# reep5 (Receptor expression-enhancing protein) in Xenopus tropicalis [Q5M8K7]

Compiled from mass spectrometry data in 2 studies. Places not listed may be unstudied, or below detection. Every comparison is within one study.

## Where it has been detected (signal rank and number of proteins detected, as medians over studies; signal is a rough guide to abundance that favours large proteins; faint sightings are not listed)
- toe tip with claw  #730 of 2100 (1 study)
- back skin  #950 of 2100 (1 study)
- toe tip  #1100 of 2300 (1 study)
- embryo  #1100 of 1900 (1 study)